# Arabidopsis thaliana VAMP727 – Vesicle-associated membrane protein 727

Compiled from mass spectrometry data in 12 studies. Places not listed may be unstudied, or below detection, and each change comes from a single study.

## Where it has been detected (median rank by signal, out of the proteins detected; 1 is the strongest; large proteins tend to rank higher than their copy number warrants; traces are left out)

* seed  #2500 of 7800 (1 study)
* root  #3100 of 7100 (4 studies, 1300 to 3300)
* shoot  #2900 of 6100 (2 studies, 2100 to 3800)
* whole plant  #3600 of 8500 (2 studies, 3000 to 4100)
* seedling  #3000 of 5400 (3 studies, 1900 to 3800)

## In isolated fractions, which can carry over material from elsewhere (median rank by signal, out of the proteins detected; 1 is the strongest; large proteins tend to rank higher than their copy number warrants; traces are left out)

* cultured cells, clathrin-coated vesicles  #91 of 3400 (1 study)
* seed, monosomes  #230 of 6300 (1 study)
* seed, polysomes  #840 of 5300 (1 study)

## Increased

* Cvi-0 vs Col-0, imbibed seeds, monosomal fraction — seeds of Arabidopsis thaliana accession Cvi-0 vs seeds of Arabidopsis thaliana accession Col-0 — 2.4× (n=3)
* nitrogen starvation vs control with nitrogen, in atg7 knockout — Arabidopsis thaliana plants — 1.6× (n=4)

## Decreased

* light-grown vs dark-grown — Arabidopsis thaliana cell suspension cultures — quantified only in dark (n=4)